**UDP-N-acetylglucosamine transferase subunit ALG14 (ALG14), Saccharomyces cerevisiae [P38242]**

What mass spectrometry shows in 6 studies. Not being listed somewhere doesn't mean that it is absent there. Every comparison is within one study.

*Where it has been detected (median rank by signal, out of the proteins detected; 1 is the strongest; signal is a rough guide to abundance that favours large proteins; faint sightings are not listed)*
cultured cells — rank 2400 of 3600 (4 studies, 1800 to 3700)

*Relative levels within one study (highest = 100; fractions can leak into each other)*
fractions of cultured cells: ER membranes, Rtn1 immunoisolation 100, carbonate-washed membranes 19, crude membranes 8, whole 7

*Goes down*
clarified lysate of Saccharomyces cerevisiae BY4742 cells from log-phase culture; desiccated and rehydrated soluble fraction vs total lysate: quantified only in total lysate (n=3)